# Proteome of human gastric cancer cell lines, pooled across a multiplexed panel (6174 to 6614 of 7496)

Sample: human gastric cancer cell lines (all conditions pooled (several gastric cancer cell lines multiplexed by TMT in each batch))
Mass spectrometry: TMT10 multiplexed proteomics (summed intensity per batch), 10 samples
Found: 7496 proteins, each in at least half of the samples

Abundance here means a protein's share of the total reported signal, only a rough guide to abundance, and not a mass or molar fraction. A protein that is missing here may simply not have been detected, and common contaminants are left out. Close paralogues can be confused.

EPG5	1.3 ppm, detected in 7 of 10
NME4	1.3 ppm, detected in 6 of 10
AGAP1	1.3 ppm
DESI2	1.3 ppm, detected in 8 of 10
TGFBR2	1.3 ppm, detected in 9 of 10
TRPT1	1.3 ppm
SLC7A6	1.3 ppm
HERPUD2	1.3 ppm, detected in 8 of 10
NR3C1	1.3 ppm, detected in 8 of 10
ATAD2B	1.3 ppm
IFIT3	1.3 ppm
PRR11	1.3 ppm
FPGT	1.3 ppm
TOP3A	1.3 ppm
POP5	1.3 ppm
BANP	1.3 ppm, detected in 9 of 10
TMEM259	1.3 ppm
MLX	1.3 ppm
WRAP53	1.3 ppm
KCMF1	1.3 ppm, detected in 6 of 10
RBSN	1.3 ppm
DENND4A	1.3 ppm, detected in 7 of 10
LRRC42	1.2 ppm
OGFOD3	1.2 ppm
CLDND1	1.2 ppm, detected in 9 of 10
DNAJA4	1.2 ppm
ATF2	1.2 ppm
RAB29	1.2 ppm
TMEM222	1.2 ppm, detected in 9 of 10
AIF1L	1.2 ppm, detected in 7 of 10
UNC119	1.2 ppm, detected in 8 of 10
PITPNM1	1.2 ppm
RIPOR1	1.2 ppm, detected in 9 of 10
NAV1	1.2 ppm, detected in 7 of 10
SOS1	1.2 ppm, detected in 6 of 10
DCUN1D3	1.2 ppm
SENP6	1.2 ppm
HAUS3	1.2 ppm
ASDURF	1.2 ppm, detected in 8 of 10
URM1	1.2 ppm, detected in 8 of 10
BRMS1	1.2 ppm, detected in 9 of 10
KLK8	1.2 ppm, detected in 5 of 10
ANKRD27	1.2 ppm, detected in 9 of 10
LDAF1	1.2 ppm, detected in 8 of 10
MEST	1.2 ppm, detected in 5 of 10
IRS1	1.2 ppm, detected in 9 of 10
SGSH	1.2 ppm, detected in 9 of 10
OXNAD1	1.2 ppm
EML1	1.2 ppm, detected in 8 of 10
PTPN9	1.2 ppm, detected in 9 of 10
TRIM2	1.2 ppm, detected in 8 of 10
PDSS1	1.2 ppm
B4GALT3	1.2 ppm
DNMT3A	1.2 ppm, detected in 8 of 10
SMYD3	1.2 ppm, detected in 9 of 10
IMPA2	1.2 ppm, detected in 9 of 10
HLA-G	1.2 ppm, detected in 5 of 10
TMEM177	1.2 ppm, detected in 8 of 10
SCARA5	1.2 ppm
TRIM59	1.2 ppm
NRP2	1.2 ppm, detected in 9 of 10
PDK2	1.2 ppm, detected in 9 of 10
NFAT5	1.2 ppm, detected in 9 of 10
SHKBP1	1.2 ppm
ARHGEF10	1.2 ppm, detected in 9 of 10
INO80E	1.2 ppm, detected in 7 of 10
CRYM	1.2 ppm, detected in 5 of 10
KNL1	1.2 ppm
BCOR	1.2 ppm
RASAL1	1.2 ppm, detected in 8 of 10
BCORL1	1.2 ppm, detected in 5 of 10
B3GALT6	1.2 ppm, detected in 9 of 10
SMG6	1.2 ppm
LXN	1.2 ppm
MED22	1.2 ppm, detected in 9 of 10
REPS2	1.2 ppm, detected in 8 of 10
SRGAP1	1.2 ppm
NRDE2	1.2 ppm
ABCC5	1.2 ppm, detected in 9 of 10
AMBRA1	1.2 ppm
NR2C2	1.2 ppm, detected in 9 of 10
DNAJC30	1.2 ppm, detected in 9 of 10
MBP	1.2 ppm, detected in 8 of 10
MEF2D	1.2 ppm, detected in 9 of 10
CHPF	1.2 ppm
APAF1	1.2 ppm, detected in 8 of 10
ARHGEF10L	1.2 ppm, detected in 9 of 10
PDE6D	1.2 ppm, detected in 9 of 10
MOXD1	1.2 ppm, detected in 6 of 10
JUN	1.2 ppm
BORCS8	1.2 ppm, detected in 7 of 10
TXNDC11	1.2 ppm
LRP10	1.2 ppm, detected in 9 of 10
PHKA2	1.2 ppm, detected in 9 of 10
ERCC1	1.2 ppm
ARB2A	1.2 ppm
SIRPA	1.2 ppm, detected in 6 of 10
AASS	1.2 ppm, detected in 8 of 10
GDPGP1	1.2 ppm, detected in 9 of 10
ACBD6	1.2 ppm
CTNNBIP1	1.2 ppm, detected in 9 of 10
ZNF335	1.2 ppm, detected in 7 of 10
KBTBD4	1.2 ppm, detected in 9 of 10
MRS2	1.2 ppm
OAS1	1.2 ppm
ABHD6	1.1 ppm, detected in 9 of 10
VASN	1.1 ppm, detected in 7 of 10
LUM	1.1 ppm, detected in 6 of 10
SERPING1	1.1 ppm, detected in 6 of 10
VGF	1.1 ppm, detected in 7 of 10
UGT1A1	1.1 ppm, detected in 6 of 10
KDM3A	1.1 ppm, detected in 8 of 10
VSIG2	1.1 ppm, detected in 6 of 10
TAF8	1.1 ppm
CCM2	1.1 ppm, detected in 9 of 10
WDR20	1.1 ppm
INO80	1.1 ppm
E2F4	1.1 ppm
PI4K2B	1.1 ppm, detected in 9 of 10
INPP5K	1.1 ppm, detected in 6 of 10
FAM241B	1.1 ppm, detected in 7 of 10
SYTL2	1.1 ppm, detected in 8 of 10
CMTM7	1.1 ppm, detected in 9 of 10
PLEKHA2	1.1 ppm, detected in 6 of 10
DYNC2H1	1.1 ppm, detected in 9 of 10
VPS8	1.1 ppm
SDC2	1.1 ppm, detected in 7 of 10
PIP4K2A	1.1 ppm, detected in 8 of 10
LRIF1	1.1 ppm, detected in 9 of 10
TEP1	1.1 ppm, detected in 8 of 10
RYBP	1.1 ppm, detected in 8 of 10
RBMS2	1.1 ppm, detected in 6 of 10
METTL17	1.1 ppm, detected in 9 of 10
ANKRD54	1.1 ppm, detected in 8 of 10
ADNP2	1.1 ppm, detected in 9 of 10
THAP11	1.1 ppm, detected in 9 of 10
RIOK2	1.1 ppm, detected in 8 of 10
RNF181	1.1 ppm, detected in 6 of 10
WWOX	1.1 ppm, detected in 8 of 10
SASS6	1.1 ppm
PCDHGB5/PCDHGB1/PCDHGB2	1.1 ppm, detected in 8 of 10
CMTM4	1.1 ppm
SNX13	1.1 ppm
FBXO11	1.1 ppm
SPPL2B	1.1 ppm, detected in 9 of 10
VPS26C	1.1 ppm, detected in 8 of 10
ITGB8	1.1 ppm
CASP2	1.1 ppm
GTPBP3	1.1 ppm, detected in 9 of 10
TMEM67	1.1 ppm, detected in 6 of 10
RAB6B	1.1 ppm, detected in 9 of 10
PPT2	1.1 ppm, detected in 7 of 10
MAPKAPK2	1.1 ppm
COPRS	1.1 ppm, detected in 9 of 10
OTULINL	1.1 ppm
BCAS3	1.1 ppm, detected in 8 of 10
XIAP	1.1 ppm, detected in 9 of 10
LENG9	1.1 ppm, detected in 7 of 10
DNMBP	1.1 ppm
CSNK1G2	1.1 ppm, detected in 8 of 10
ZBTB40	1.1 ppm
MTMR9	1.1 ppm, detected in 7 of 10
LIN9	1.1 ppm
ZCCHC7	1.1 ppm
IYD	1.1 ppm, detected in 5 of 10
ESRRA	1.1 ppm
MIB1	1.1 ppm
GJA1	1.1 ppm, detected in 6 of 10
SPP2	1.1 ppm, detected in 9 of 10
DROSHA	1.1 ppm
RASA2	1.1 ppm
TIPIN	1.1 ppm, detected in 7 of 10
RBM4B	1.1 ppm
RNF14	1.1 ppm, detected in 8 of 10
CLK3	1.1 ppm, detected in 7 of 10
DTNBP1	1.1 ppm, detected in 9 of 10
DCAF16	1.1 ppm, detected in 7 of 10
TMEM120A	1.1 ppm, detected in 9 of 10
MUC5B	1.1 ppm, detected in 9 of 10
RLF	1.1 ppm
SNX33	1.1 ppm, detected in 9 of 10
SLC1A1	1.1 ppm, detected in 8 of 10
RECQL4	1.1 ppm
CAMSAP1	1.1 ppm, detected in 9 of 10
LIAT1	1 ppm, detected in 5 of 10
SFMBT1	1 ppm
SP2	1 ppm, detected in 8 of 10
PBX2	1 ppm
PLCD1	1 ppm, detected in 7 of 10
ZMYM1	1 ppm
DCP1B	1 ppm
NBR1	1 ppm, detected in 9 of 10
SYNM	1 ppm, detected in 9 of 10
TRAPPC13	1 ppm
LDB1	1 ppm, detected in 8 of 10
RNPC3	1 ppm, detected in 7 of 10
COMMD5	1 ppm
NUDT12	1 ppm, detected in 7 of 10
ELP6	1 ppm, detected in 6 of 10
SELENOM	1 ppm
KIFAP3	1 ppm
UBN2	1 ppm
APBB2	1 ppm
CD14	1 ppm, detected in 6 of 10
PAGE5	1 ppm, detected in 5 of 10
GFER	1 ppm, detected in 7 of 10
NCOA3	1 ppm, detected in 8 of 10
AADAC	1 ppm, detected in 7 of 10
COLGALT2	1 ppm, detected in 5 of 10
FBXL12	1 ppm, detected in 8 of 10
OBI1	1 ppm, detected in 9 of 10
PCDH7	1 ppm, detected in 8 of 10
C1orf52	1 ppm, detected in 9 of 10
RNF31	1 ppm, detected in 9 of 10
SNX15	1 ppm, detected in 8 of 10
NUS1	1 ppm
PNPLA4	1 ppm
ZNHIT1	1 ppm, detected in 6 of 10
SLPI	1 ppm
KCTD10	1 ppm
EPM2AIP1	1 ppm
SESN2	1 ppm, detected in 9 of 10
TSC2	1 ppm, detected in 9 of 10
RXRA	1 ppm
MFSD1	1 ppm
GSTCD	1 ppm
TSEN2	1 ppm, detected in 9 of 10
RAB24	1 ppm, detected in 9 of 10
PPP1R3D	1 ppm, detected in 7 of 10
LENG1	1 ppm, detected in 8 of 10
LIMCH1	1 ppm, detected in 8 of 10
MTHFR	1 ppm
HMG20B	0.99 ppm, detected in 8 of 10
ATAD5	0.99 ppm, detected in 9 of 10
CHGB	0.99 ppm, detected in 5 of 10
C6orf89	0.99 ppm
GPCPD1	0.99 ppm, detected in 8 of 10
INO80C	0.99 ppm, detected in 9 of 10
TMUB2	0.98 ppm, detected in 9 of 10
EIF2AK3	0.98 ppm
GNB1L	0.98 ppm, detected in 9 of 10
TRIM41	0.98 ppm, detected in 5 of 10
OTUD7B	0.98 ppm
RPS6KA5	0.98 ppm, detected in 6 of 10
TMEM106C	0.98 ppm
SIRT6	0.98 ppm, detected in 8 of 10
BCAR3	0.98 ppm, detected in 8 of 10
KIAA0040	0.97 ppm, detected in 9 of 10
BTN2A1	0.97 ppm, detected in 8 of 10
CREB3L1	0.97 ppm, detected in 8 of 10
PCOLCE	0.97 ppm, detected in 5 of 10
STK25	0.97 ppm, detected in 8 of 10
GAS6	0.97 ppm, detected in 8 of 10
FZD2	0.96 ppm, detected in 7 of 10
HEPH	0.96 ppm, detected in 8 of 10
GPR180	0.96 ppm, detected in 9 of 10
TAGLN3	0.96 ppm
CRCP	0.96 ppm, detected in 7 of 10
DHX40	0.96 ppm, detected in 9 of 10
NLRX1	0.96 ppm
YBX2	0.95 ppm, detected in 9 of 10
CLK1	0.95 ppm, detected in 9 of 10
PAGR1	0.95 ppm, detected in 8 of 10
RIMOC1	0.95 ppm, detected in 7 of 10
EMC9	0.94 ppm, detected in 9 of 10
SIGIRR	0.94 ppm, detected in 9 of 10
FADS1	0.94 ppm, detected in 7 of 10
COQ4	0.94 ppm
BOLA1	0.94 ppm, detected in 8 of 10
MED13	0.94 ppm
HAUS4	0.94 ppm
FADS3	0.94 ppm, detected in 9 of 10
TRAF4	0.93 ppm
HEATR5A	0.93 ppm, detected in 9 of 10
CENPO	0.93 ppm
MAP4K3	0.92 ppm
UGGT2	0.92 ppm, detected in 9 of 10
TBXAS1	0.92 ppm, detected in 7 of 10
TRIM5	0.92 ppm, detected in 9 of 10
C2orf72	0.92 ppm, detected in 8 of 10
KLRG2	0.92 ppm, detected in 7 of 10
FBRS	0.91 ppm, detected in 7 of 10
KIF16B	0.91 ppm
PIGX	0.91 ppm, detected in 7 of 10
RHOBTB3	0.91 ppm, detected in 9 of 10
ANKRD40	0.91 ppm, detected in 9 of 10
L3MBTL2	0.91 ppm, detected in 6 of 10
AKR1C4	0.91 ppm, detected in 9 of 10
PTPRS	0.91 ppm, detected in 7 of 10
BCL2L12	0.91 ppm, detected in 9 of 10
POMGNT1	0.91 ppm, detected in 9 of 10
CRTC2	0.91 ppm
KANK1	0.91 ppm, detected in 9 of 10
MTMR12	0.9 ppm, detected in 9 of 10
FSTL1	0.9 ppm, detected in 7 of 10
MED13L	0.9 ppm, detected in 8 of 10
IFT56	0.9 ppm
UCKL1	0.9 ppm, detected in 9 of 10
ATXN1L	0.9 ppm, detected in 8 of 10
BLTP3B	0.9 ppm, detected in 9 of 10
CDX1	0.9 ppm, detected in 9 of 10
LIN37	0.89 ppm, detected in 9 of 10
SULF2	0.89 ppm, detected in 7 of 10
PCTP	0.89 ppm, detected in 8 of 10
FAM174B	0.89 ppm, detected in 5 of 10
FAM120C	0.89 ppm, detected in 6 of 10
PDE5A	0.89 ppm
CNOT8	0.89 ppm, detected in 9 of 10
PHLDA2	0.89 ppm, detected in 9 of 10
SH3D19	0.89 ppm
MLLT6	0.88 ppm, detected in 9 of 10
DAPK1	0.88 ppm
TLK1	0.88 ppm, detected in 7 of 10
MED7	0.88 ppm
GTSE1	0.88 ppm, detected in 9 of 10
GRTP1	0.88 ppm, detected in 8 of 10
CYHR1	0.87 ppm, detected in 9 of 10
NAT1	0.87 ppm
MIGA1	0.87 ppm
PYGO2	0.87 ppm
RFX3	0.86 ppm
ITPKA	0.86 ppm, detected in 8 of 10
MICA	0.86 ppm, detected in 8 of 10
MPLKIP	0.86 ppm, detected in 6 of 10
MTMR14	0.86 ppm
WDR37	0.86 ppm, detected in 8 of 10
POLR2K	0.86 ppm, detected in 5 of 10
SH3RF1	0.85 ppm, detected in 9 of 10
FCSK	0.85 ppm, detected in 9 of 10
CCDC32	0.85 ppm, detected in 9 of 10
MICAL1	0.85 ppm, detected in 9 of 10
TAF3	0.85 ppm
KAT5	0.85 ppm
TRADD	0.85 ppm
SLC25A36	0.85 ppm, detected in 7 of 10
KHK	0.85 ppm, detected in 5 of 10
PPTC7	0.85 ppm, detected in 8 of 10
HAUS1	0.85 ppm, detected in 8 of 10
ACTR3B	0.84 ppm
CCDC88A	0.84 ppm, detected in 5 of 10
FERMT3	0.84 ppm, detected in 6 of 10
TVP23B/TVP23C	0.84 ppm, detected in 6 of 10
KIF18B	0.84 ppm
TBC1D20	0.84 ppm, detected in 8 of 10
UBL3	0.84 ppm, detected in 8 of 10
DGKZ	0.84 ppm, detected in 8 of 10
PRDM2	0.84 ppm, detected in 8 of 10
C2CD2	0.84 ppm
SCAP	0.83 ppm
SEMA7A	0.83 ppm, detected in 9 of 10
TNIP1	0.83 ppm, detected in 8 of 10
RNF187	0.83 ppm, detected in 9 of 10
FOXO3	0.83 ppm, detected in 9 of 10
COMMD2	0.83 ppm, detected in 6 of 10
MAPRE3	0.83 ppm, detected in 5 of 10
FBXO28	0.83 ppm, detected in 7 of 10
MIF4GD	0.83 ppm, detected in 7 of 10
GPC3	0.83 ppm, detected in 5 of 10
PTPRE	0.83 ppm
TNFRSF10B	0.82 ppm, detected in 8 of 10
SLC12A6	0.82 ppm
TGFBRAP1	0.82 ppm, detected in 8 of 10
TTC39C	0.82 ppm, detected in 6 of 10
TYK2	0.82 ppm
ENG	0.81 ppm, detected in 5 of 10
RNF123	0.81 ppm, detected in 8 of 10
ING3	0.81 ppm, detected in 7 of 10
BICRA	0.81 ppm, detected in 9 of 10
GPRIN1	0.81 ppm, detected in 6 of 10
ECD	0.81 ppm, detected in 9 of 10
SCRN3	0.81 ppm
APH1A	0.81 ppm, detected in 6 of 10
SLC49A4	0.8 ppm, detected in 8 of 10
KIF18A	0.8 ppm, detected in 8 of 10
ARSB	0.8 ppm, detected in 6 of 10
OFD1	0.8 ppm, detected in 6 of 10
TSPAN4	0.8 ppm, detected in 6 of 10
MAP3K2	0.8 ppm, detected in 7 of 10
MAN2A2	0.8 ppm, detected in 9 of 10
RAD54B	0.8 ppm
NAA38	0.8 ppm, detected in 8 of 10
MUC6	0.8 ppm, detected in 5 of 10
PEX13	0.8 ppm, detected in 9 of 10
CLDN12	0.79 ppm, detected in 8 of 10
SPDL1	0.79 ppm, detected in 9 of 10
MAP2	0.79 ppm, detected in 6 of 10
SYTL1	0.79 ppm, detected in 5 of 10
ARHGAP8	0.79 ppm, detected in 6 of 10
XAGE2	0.79 ppm, detected in 7 of 10
SAC3D1	0.79 ppm, detected in 9 of 10
ZNF512B	0.79 ppm, detected in 7 of 10
PUS7L	0.79 ppm, detected in 8 of 10
USP33	0.79 ppm, detected in 9 of 10
TRIM15	0.78 ppm, detected in 8 of 10
RHBDF2	0.78 ppm
PTPRH	0.78 ppm, detected in 7 of 10
PSMC3IP	0.78 ppm, detected in 7 of 10
CASTOR2	0.78 ppm, detected in 9 of 10
ERBB3	0.78 ppm, detected in 9 of 10
PPP1R16A	0.78 ppm
HAUS7	0.78 ppm, detected in 9 of 10
CCDC91	0.77 ppm, detected in 7 of 10
ACTR6	0.77 ppm, detected in 8 of 10
P4HTM	0.77 ppm, detected in 8 of 10
NAGPA	0.77 ppm, detected in 7 of 10
TK2	0.77 ppm, detected in 8 of 10
CCNL2	0.77 ppm, detected in 9 of 10
DDHD2	0.77 ppm, detected in 8 of 10
SLC26A6	0.77 ppm, detected in 7 of 10
CENPQ	0.77 ppm, detected in 9 of 10
R3HDM1	0.77 ppm
KCTD14	0.77 ppm, detected in 7 of 10
CEP250	0.76 ppm, detected in 8 of 10
RNF25	0.76 ppm, detected in 8 of 10
DPH6	0.76 ppm
ADRA2A	0.76 ppm
SLC43A1	0.76 ppm, detected in 5 of 10
WDR59	0.75 ppm, detected in 8 of 10
MPV17L2	0.75 ppm, detected in 7 of 10
ANKS4B	0.75 ppm, detected in 6 of 10
TTC5	0.75 ppm, detected in 8 of 10
CRYBG3	0.75 ppm
RNF167	0.75 ppm, detected in 8 of 10
METTL8	0.75 ppm, detected in 9 of 10
ASPM	0.74 ppm, detected in 6 of 10
RC3H1	0.74 ppm, detected in 9 of 10
RAP1GAP2	0.74 ppm, detected in 8 of 10
TCP11L1	0.74 ppm, detected in 9 of 10
ITGB1BP1	0.74 ppm, detected in 7 of 10
TMEM237	0.74 ppm, detected in 9 of 10
NFIB	0.74 ppm, detected in 6 of 10
G6PC3	0.74 ppm, detected in 7 of 10
LYSMD3	0.74 ppm
PPFIBP2	0.74 ppm, detected in 7 of 10
TATDN3	0.73 ppm
FOXP4	0.73 ppm, detected in 8 of 10
CTDSPL	0.73 ppm, detected in 9 of 10
ZBTB14	0.73 ppm
CCNYL1	0.73 ppm, detected in 6 of 10
TRPV2	0.73 ppm, detected in 6 of 10
NCAM1	0.73 ppm, detected in 6 of 10